DG 42:5

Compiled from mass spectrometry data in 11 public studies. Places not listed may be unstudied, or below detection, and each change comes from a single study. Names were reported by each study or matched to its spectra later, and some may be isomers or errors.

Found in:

liver (Mus musculus) — 3 studies
Huh-7 Lok cells (Homo sapiens) — 2 studies
Huh7 cells (Homo sapiens) — 1 study
Hep3B cells (Homo sapiens) — 1 study
brain (Mesocricetus auratus) — 1 study
sciatic nerve (Mus musculus) — 1 study
cerebral cortex (Mus musculus) — 1 study
heart (Mus musculus) — 1 study
brain (Mus musculus) — 1 study
supraspinatus muscle (Rattus norvegicus) — 1 study
distal colon (Rattus norvegicus) — 1 study

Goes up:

cerebral cortex of male C57BL/6J mice; aged (112 weeks) vs young (8 weeks): 1.8× (n=5)
heart of 75-day-old mice; high fat diet vs control diet, in CHCHD10 S55L heterozygous mice: 1.7× (n=8)
human Hep3B cells expressing wild-type PNPLA3; oleic acid (24 h) vs basal medium, in wild-type PNPLA3 cells: 7.6× (n=12)
human Hep3B cells expressing PNPLA3(I148M); oleic acid (24 h) vs basal medium, in PNPLA3(I148M) cells: 8.1× (n=12)
human Huh-7 Lok hepatoma cells, grown in delipidated serum medium; TM6SF2 overexpression vs empty vector: 1.7× (n=3)

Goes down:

heart of 75-day-old mice; CHCHD10 S55L mutant vs wild type, both on control diet: 3.2× (n=8)